Sperm acrosome-associated protein 7 (Spaca7) in Mus musculus

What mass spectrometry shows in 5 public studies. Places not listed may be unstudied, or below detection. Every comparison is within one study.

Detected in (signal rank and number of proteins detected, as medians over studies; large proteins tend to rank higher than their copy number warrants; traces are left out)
  sperm: #2700 of 4200 (3 studies, 260 to 2700)
  testis: #5800 of 8400 (1 study)

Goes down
  NHWD870 (4 mg/kg, 3 weeks) vs untreated, in testis of six-week-old male C57 mice: 2.4-fold (n=3)